**PA2066, DUF218 domain-containing protein in Pseudomonas aeruginosa [Q9I249]**

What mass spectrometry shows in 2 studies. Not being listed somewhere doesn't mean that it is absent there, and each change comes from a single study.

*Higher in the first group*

Pseudomonas aeruginosa clinical isolate LESB58 grown in cation-adjusted Mueller-Hinton broth | hydrogen peroxide (2 h) vs untreated 2 h control | 2.7x (n=4)

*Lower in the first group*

Pseudomonas aeruginosa cultured in LB medium to early stationary phase | oxaborole-resistant mutant 5 vs wild type | 1.6x (n=4)
Pseudomonas aeruginosa cultured in LB medium to early stationary phase | oxaborole-resistant mutant 10 vs wild type | 2.1x (n=4)